Title: Man1a1, Mannosyl-oligosaccharide 1,2-alpha-mannosidase IA in Mus musculus

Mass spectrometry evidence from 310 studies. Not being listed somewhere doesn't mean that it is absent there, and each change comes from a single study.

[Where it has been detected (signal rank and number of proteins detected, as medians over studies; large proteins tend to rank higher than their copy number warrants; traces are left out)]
* tear fluid  no. 160 of 1300 (2 studies, 80 to 250)
* ascites  no. 200 of 1500 (2 studies, 180 to 210)
* amniotic fluid  no. 140 of 530 (1 study)
* saliva  no. 350 of 2700 (1 study)
* urine  no. 240 of 1300 (2 studies, 180 to 310)
* cerebrospinal fluid  no. 230 of 1100 (7 studies, 160 to 280)
* blood serum  no. 220 of 680 (4 studies, 130 to 250)
* prostate  no. 500 of 3100 (2 studies, 320 to 680)
* synovial fluid  no. 420 of 2000 (1 study)
* blood plasma  no. 220 of 490 (15 studies, middle half 180 to 240)
* afferent mesenteric lymph  no. 230 of 330 (1 study)
* efferent mesenteric lymph  no. 240 of 350 (1 study)
* MIN6 cells  no. 1000 of 5600 (2 studies, 230 to 1900)
* pancreatic islets  no. 1100 of 5900 (5 studies, 480 to 1700)
* Th17 cells  no. 1200 of 6000 (1 study)
* pancreas  no. 1300 of 7400 (2 studies, 1200 to 1400)
* nucleus pulposus  no. 1000 of 4300 (1 study)
* bronchoalveolar lavage fluid  no. 730 of 1900 (2 studies, 410 to 1100)
* blood myeloid cells  no. 1300 of 6000 (1 study)
* gastric epithelial cells  no. 1100 of 4400 (1 study)
* B cells  no. 1400 of 6000 (3 studies, 1300 to 2300)
* activated B cells  no. 1600 of 7800 (2 studies, 1400 to 1700)
* kidney tubules  no. 1500 of 6100 (2 studies, 1300 to 1600)
* N9 microglia  no. 1600 of 6300 (1 study)
* hepatocytes  no. 1300 of 3900 (5 studies, 1100 to 2100)
* cortical astrocytes  no. 1700 of 6500 (1 study)
* sperm  no. 1400 of 4600 (2 studies, 180 to 2700)
* stomach  no. 1900 of 7700 (3 studies, 1800 to 3600)
* colon epithelium (Mus musculus with Citrobacter rodentium)  no. 1800 of 6300 (1 study)
* liver  no. 1700 of 5100 (74 studies, middle half 1400 to 2000)
* naive CD4+ T cells  no. 1500 of 4200 (2 studies, 1200 to 1900)
* small intestine epithelium  no. 1600 of 4200 (2 studies, 1200 to 2000)
* colon epithelial cells  no. 1900 of 5800 (4 studies, 1500 to 2400)
* hepatoma cells  no. 2400 of 8600 (1 study)
* submandibular gland  no. 1600 of 3600 (1 study)
* spleen B cells  no. 2000 of 5900 (2 studies, 1600 to 2400)
* small intestine  no. 2000 of 6000 (2 studies, 960 to 3100)
* large intestine  no. 2300 of 7300 (1 study)
* colon  no. 2300 of 7500 (5 studies, 2000 to 3900)
* pancreatic cancer cells  no. 2300 of 7100 (1 study)
* leukemia stem cells  no. 2100 of 6100 (2 studies, 650 to 3600)
* liver endothelial cells  no. 1800 of 4100 (1 study)
* bEnd.3 cells  no. 2000 of 5300 (2 studies, 2000 to 2100)
* spleen  no. 2400 of 7500 (9 studies, middle half 2200 to 3100)
* subcutaneous white adipose tissue  no. 2400 of 7100 (2 studies, 1900 to 2800)
* visceral adipose tissue  no. 2300 of 6300 (2 studies, 800 to 3800)
* ileum  no. 2300 of 6100 (1 study)
* gonadal adipose tissue  no. 2400 of 6400 (1 study)
* primary hepatocytes  no. 2100 of 4900 (2 studies, 1900 to 2400)
* Ba/F3 cells  no. 2100 of 4900 (1 study)
* lymph node T cells  no. 2600 of 7000 (1 study)
* liver sinusoidal endothelial cells  no. 2500 of 6500 (1 study)
* microglia  no. 2500 of 6300 (7 studies, 2300 to 5300)
* jejunum  no. 2300 of 5400 (3 studies, 940 to 2600)
* peritoneal macrophages  no. 2600 of 6800 (1 study)
* intestine  no. 2500 of 6000 (4 studies, 790 to 3300)
* peritoneal exudate cells  no. 2300 of 4700 (1 study)
* tenocytes  no. 2600 of 6200 (1 study)
* CD4+ T cells  no. 2800 of 7200 (4 studies, 2500 to 3500)
* bone marrow-derived macrophages  no. 2600 of 6300 (5 studies, 1700 to 4100)
* spinal cord macrophages  no. 3000 of 8400 (1 study)
* calvaria  no. 2300 of 4600 (1 study)
* Paneth cells (Mus musculus with Salmonella enterica)  no. 2300 of 4600 (1 study)
* peritoneal mast cells  no. 2300 of 4700 (1 study)
* gonadal white adipocytes  no. 3000 of 7600 (1 study)
* intestinal epithelial cells  no. 2900 of 7300 (1 study)
* cortex  no. 2800 of 6700 (1 study)
* natural killer cells  no. 2400 of 4600 (1 study)
* immortalized bone marrow-derived macrophages  no. 2500 of 5100 (1 study)
* proximal colon  no. 2700 of 5900 (1 study)
* activated CD4+ T cells  no. 2400 of 4600 (2 studies, 2000 to 2900)
* hematopoietic progenitor cells  no. 2900 of 6600 (1 study)
* fetal liver HSPCs  no. 2200 of 3800 (1 study)
* cultured microglia  no. 3000 of 7000 (1 study)
* paw skin  no. 3000 of 6900 (2 studies, 2900 to 3100)
* kidney  no. 2800 of 5900 (15 studies, middle half 2400 to 2900)
* distal colon  no. 2800 of 6000 (1 study)
* subcutaneous adipose tissue  no. 2900 of 6200 (2 studies, 2100 to 3800)
* epididymal white adipose tissue  no. 2600 of 4800 (3 studies, 330 to 3200)
* bone marrow  no. 3300 of 7600 (2 studies, 2500 to 4100)
* bone marrow monocytes  no. 2500 of 4200 (1 study)
* T-cell blasts  no. 2400 of 4100 (1 study)
* CD8+ T cells  no. 3100 of 6800 (10 studies, middle half 2400 to 3800)
* Paneth cells  no. 2600 of 4600 (1 study)
* MEF cells  no. 2800 of 5100 (1 study)
* marginal zone B cells  no. 2700 of 4900 (1 study)
* splenic marginal zone B cells  no. 2700 of 4900 (1 study)
* pancreatic epithelial cells  no. 2800 of 5400 (1 study)
* muscle-tendon junction  no. 2300 of 3400 (1 study)
* sciatic nerve  no. 3300 of 7100 (2 studies, 2000 to 4600)
* brain  no. 3800 of 9200 (2 studies, 3100 to 4500)
* tendon  no. 2400 of 3600 (1 study)
* γδT17 cells  no. 3100 of 6100 (1 study)
* Th2 cells  no. 3500 of 7200 (1 study)
* intestinal organoids  no. 3000 of 5300 (2 studies, 2700 to 3400)
* adipose tissue  no. 3400 of 6500 (1 study)
* bone marrow inflammatory monocytes  no. 3500 of 6700 (1 study)
* hippocampus  no. 3600 of 7300 (3 studies, 2700 to 5600)
* AML cells  no. 3200 of 5600 (1 study)
* lineage-negative bone marrow cells  no. 2800 of 4000 (1 study)
* BV-2 cells  no. 3900 of 8100 (1 study)
* glomeruli  no. 4400 of 9700 (1 study)
* T cells  no. 3500 of 6100 (3 studies, 2700 to 4000)
* lung  no. 3700 of 6600 (10 studies, middle half 2900 to 4600)
* kidney glomerulus  no. 4200 of 8800 (1 study)
* splenic red pulp macrophages  no. 3700 of 6400 (1 study)
* aorta  no. 3200 of 4800 (1 study)
* skeletal muscle  no. 4100 of 7500 (2 studies, 3900 to 4200)
* forearm bone  no. 3800 of 6400 (1 study)
* cytotoxic T cells  no. 3900 of 6800 (2 studies, 3800 to 4000)
* femur  no. 3700 of 6200 (1 study)
* embryonic fibroblasts  no. 3900 of 6900 (6 studies, 1200 to 4900)
* activated splenocytes  no. 3400 of 5000 (1 study)
* preosteoclasts  no. 3600 of 5600 (1 study)
* thymus  no. 4300 of 7900 (2 studies, 4200 to 4400)
* left atrium  no. 3700 of 5500 (1 study)
* diaphragm  no. 3900 of 6100 (1 study)
* pelvis  no. 4000 of 6100 (1 study)
* NIH-3T3 cells  no. 4200 of 6800 (2 studies, 3800 to 4600)
* brain endothelial cells  no. 4400 of 7200 (1 study)
* brown adipose tissue  no. 4700 of 7900 (1 study)
* Hepa 1-6 cells  no. 4700 of 7800 (1 study)
* cerebral cortex  no. 5000 of 8600 (1 study)
* striatum  no. 5100 of 8800 (1 study)
* mammary xenograft tumor (Homo sapiens with Mus musculus)  no. 5100 of 8300 (1 study)
* forebrain  no. 5100 of 7600 (1 study)
* B16-F10 cells  no. 5100 of 7400 (1 study)
* ovary  no. 5300 of 7900 (1 study)
* cortical neurons  no. 5700 of 8600 (1 study)
* IMG microglial cells  no. 5600 of 8100 (1 study)
* blood progenitor cells  no. 5700 of 8300 (1 study)

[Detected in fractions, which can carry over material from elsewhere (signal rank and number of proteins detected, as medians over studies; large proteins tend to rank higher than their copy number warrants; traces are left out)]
* COPI vesicles  no. 42 of 560 (1 study)
* brain endothelial cells, culture medium  no. 140 of 2000 (1 study)
* reprogrammed hepatocytes, culture medium  no. 140 of 1700 (1 study)
* intestine, integral membranes  no. 170 of 1900 (1 study)
* blood plasma, extracellular vesicles  no. 180 of 1500 (3 studies, 120 to 300)
* 8661 pancreatic cancer cells, culture medium  no. 240 of 2600 (1 study)
* 3T3-J2 fibroblasts, culture medium  no. 170 of 1100 (1 study)
* placenta, extracellular vesicles  no. 190 of 1200 (1 study)
* brain endothelial cells, extracellular vesicles  no. 380 of 4900 (1 study)
* blood serum, HDL  no. 140 of 610 (1 study)
* blood serum, depleted of abundant proteins  no. 310 of 1700 (2 studies, 120 to 500)
* 9091 pancreatic cancer cells, culture medium  no. 420 of 2700 (1 study)
* primary hepatocytes, culture medium  no. 490 of 2900 (1 study)
* pancreatic cancer cells, culture medium  no. 500 of 2800 (1 study)
* kidney, integral membranes  no. 400 of 1700 (1 study)
* spleen, integral membranes  no. 500 of 2200 (1 study)
* urinary bladder, integral membranes  no. 470 of 1800 (1 study)
* primary hepatocytes, insoluble fraction  no. 570 of 2200 (1 study)
* SCLC cells, extracellular vesicles  no. 610 of 2300 (1 study)
* lung, extracellular vesicles  no. 680 of 2600 (1 study)
* astrocytes, culture medium  no. 830 of 3400 (1 study)
* bone marrow, membranes  no. 1500 of 8500 (1 study)
* gonadal white adipocytes, culture medium  no. 1400 of 6900 (1 study)
* liver, cytoplasm  no. 1600 of 6600 (1 study)
* small intestinal epithelial cells, membranes  no. 1600 of 6400 (1 study)
* brain microvessels, microvascular fragments  no. 2500 of 9100 (1 study)

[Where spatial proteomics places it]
* Golgi apparatus  kidney
* golgi apparatus  liver

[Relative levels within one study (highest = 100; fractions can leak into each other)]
* microglia 100, cultured microglia 42, BV-2 cells 32
* liver 100, kidney 76, brain 33
* liver 100, stomach 79, subcutaneous white adipose tissue 71, kidney 67, down to brain 10
* paw skin 100, sciatic nerve 34
* fractions of 4T1 cells: motile vesicles 100, 2800 g pellet 32, large extracellular vesicles 7, small extracellular vesicles 6, down to blebbisomes 4

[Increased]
* low-quality vs standard-quality feeder layer, medium at 16 h [conditioned medium of lethally irradiated mouse 3T3-J2 fibroblast feeder cells]: 2.6x (n=3)
* trametinib plus nintedanib (7 days) vs untreated [secreted proteins in concentrated culture supernatant of mouse 9091 pancreatic cancer cells]: 2.9x (n=3)
* Myc knockout vs control [splenic follicular B cells from mice, sorted and activated in culture with anti-IgM and IL-4 for 24 h]: 1.6x (n=3)
* LPS + IL-4 stimulation vs naive [primary B cells from mouse lymph nodes, activated in culture]: 2.8x (n=3)
* rapamycin vs no rapamycin, both with anti-IgM + anti-CD40 + IL-4 [primary B cells from mouse lymph nodes, activated in culture]: 1.6x (n=3)
* activated vs naive [primary B cells from mouse lymph nodes]: 1.7x (n=3)
* high-fat diet vs normal chow diet [interscapular brown adipose tissue of mice]: 1.6x (n=4)
* 24 h starvation vs untreated [cultured Kras-driven mouse cancer cells (PMXS vector control line)]: 1.4x (n=3)
* CD3/CD28 activation for 48 h vs non-stimulated, empty vector [primary CD4+ T cells from mice transduced with an empty vector]: 1.6x (n=4)
* wild-type C. rodentium-attached cells (6 dpi) vs uninfected [EpCAM+ colonic epithelial cells sorted from distal colon of C57BL/6 mice]: 1.7x (n=3)
* CRM12 C. rodentium-attached cells (6 dpi) vs uninfected [EpCAM+ colonic epithelial cells sorted from distal colon of C57BL/6 mice]: 1.6x (n=3)
* C. rodentium-attached vs non-attached cells, CRM12 infection at 6 dpi [EpCAM+ colonic epithelial cells sorted from distal colon of C57BL/6 mice]: 1.5x (n=3)
* CYLD-deficient vs wild-type, day 4 of reprogramming [mouse embryonic fibroblasts and early iPSC colonies during reprogramming with Yamanaka factors]: 1.5x (n=3)
* 8 weeks high-fat diet vs 8 weeks regular chow [epididymal visceral white adipose tissue of mice]: 2.8x (n=5)
* interleukin-4 (24 h) vs untreated, in wild type cells [immortalized adult-derived mouse microglial (IMG) cells]: 1.6x (n=3)
* interleukin-4 (24 h) vs untreated, in Kdm5b knockout cells [immortalized adult-derived mouse microglial (IMG) cells]: 1.6x (n=3)
* differentiated enterocyte-like state (Wnt inhibition with IWP-2) vs crypt-like state (Wnt stimulation with CHIR99021) [mini-gut organoids grown from mouse Lgr5+ intestinal stem cells in Matrigel]: 2x (n=3)
* differentiated (Wnt inhibition, IWP-2) vs crypt-like (Wnt stimulation, CHIR99021) [mini-gut organoids grown in Matrigel from mouse Lgr5+ intestinal stem cells]: 2.2x (n=3)
* DEN-induced tumor vs saline-treated liver [mitochondria isolated from liver of adult C3H/HeJ mice]: 3.1x (n=8)
* DEN-induced tumor vs nontumor tissue of DEN-treated mice [mitochondria isolated from liver of adult C3H/HeJ mice]: 2.6x (n=9)
* NPLC0393 vs no NPLC0393, both with CCl4 [liver of male C57BL/6 mice]: 1.3x (n=3)
* IgE and IL-33 vs untreated [cultured primary mouse mast cells]: 2.3x (n=4)
* IL-4 and IL-33 vs untreated [cultured primary mouse mast cells]: 1.8x (n=4)
* IgE, IL-4 and IL-33 vs untreated [cultured primary mouse mast cells]: 2.1x (n=4)
* osmotic stress (sucrose 450 mosm/L, 24 h) vs control medium, both mock transfected [mouse embryonic fibroblast (MEF) cells]: 3.4x (n=5)
* osmotic stress (sucrose 450 mosm/L, 24 h) vs control medium, both Bpgm knockdown [mouse embryonic fibroblast (MEF) cells]: 2x (n=5)
* Ndufs4 knockout vs non-targeting control [allograft tumors of mouse melanoma cells grown in C57BL/6 mice]: 1.4x (n=4)
* beta-cell Atg7 knockout vs littermate control [islets of Langerhans from young adult mice]: 1.4x (n=3)
* Pkp2 conditional knockout vs control [right ventricle of mice]: 1.6x (n=5)
* 4 weeks vs 1 week of age [spleen of C57BL/6J mice]: 1.8x (n=10)

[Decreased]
* Eif4a1 knockout vs wild type [splenic B cells from Cd23-cre mice activated for 24 h on CD40L-expressing feeder cells with IL-4]: 1.6x (n=3)
* obese vs lean mice, SEC-isolated AdEVs [adipocyte-derived extracellular vesicles from epididymal white adipose tissue of male C57BL/6J mice, isolated by size-exclusion chromatography]: 2.1x (n=4)
* day 17 vs day 15 [amniotic fluid of mouse fetuses]: 2.8x (n=3)
* day 17 vs day 11 [amniotic fluid of mouse fetuses]: 5.1x (n=3)
* MYCi361 vs untreated, both activated [primary B cells from mouse lymph nodes]: 2.7x (n=3)
* TLR9 ligand added vs none, in wild-type B cells stimulated with anti-IgM and anti-CD40 [splenic CD23+ B cells from mice, purified and stimulated in vitro]: 1.4x (n=4)
* TLR9 ligand added vs none, in Rock1 knockout B cells stimulated with anti-IgM and anti-CD40 [splenic CD23+ B cells from mice, purified and stimulated in vitro]: 1.5x (n=4)
* 4 weeks vs 1 week of age [brain of C57BL/6J mice]: 2.7x (n=9)
* SGC-0946 vs DMSO [mouse CD8 T cells activated and expanded in culture for 8 days]: 1.6x (n=4)
* DSS colitis day 10 vs healthy [decellularized extracellular matrix of colon from mice]: quantified only in healthy (n=5)
* medium from Atg7 knockout adipocytes vs medium from wild type adipocytes, both on high-fat diet [medium conditioned for 24 h by gonadal white adipose tissue adipocytes from high-fat-diet-fed mice]: 1.7x (n=4)
* liver-specific Lonp1 knockout vs wild type [liver of mice]: 1.8x (n=3)
* Neisseria OMVs (50 µg/mL, 24 h) vs PBS [mouse macrophages in culture]: 2.1x (n=3)

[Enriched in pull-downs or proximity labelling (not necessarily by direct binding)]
* APEX2-CDK3 proximity labeling vs control AAV [biotin-phenol proximity-labeled streptavidin pull-downs from AAV-infected primary mouse cortical neurons]: quantified only in APEX2-CDK3 (n=3)
* LysoTag (L+) lysosome IP vs control (L-) IP [lysosome immunoprecipitates from liver of adult mice]: 64x (n=3)

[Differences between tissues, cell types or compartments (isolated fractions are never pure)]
* MoVes vs small EVs [extracellular vesicles from mouse 4T1 breast cancer cells]: 17x higher (n=3)
* MoVes vs large EVs [extracellular vesicles from mouse 4T1 breast cancer cells]: 11x higher (n=3)
* CD11b-high vs CD11b-low precursors, both from control mice [Mus musculus bone marrow monocytes]: 1.5x lower (n=4)
* kidney vs brain [Mus musculus]: 2.3x higher (n=2)
* kidney vs liver, ZT4 [Mus musculus nuclear extract]: 1.9x lower (n=3)
* liver vs brain [Mus musculus]: 4x higher (n=2)
* liver vs brain [Mus musculus]: 3x higher (n=2)
* lung vs liver, ZT7 [Mus musculus nuclear extract]: 2.9x lower (n=3)
* lung vs liver, ZT10 [Mus musculus nuclear extract]: 5.7x lower (n=3)
* pDC vs cDC2 [Mus musculus]: 3.4x lower (n=4)
* exosomes vs parental cell lysate [Mus musculus T-cell blasts]: 7.7x higher (n=3)
* thymus vs spleen [Mus musculus]: 3.2x lower (n=3)

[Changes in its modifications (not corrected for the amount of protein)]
* S33 phosphorylation (P45700): long-acting glucagon analogue vs vehicle, chow diet [liver of mice]: 6.9x higher (n=4)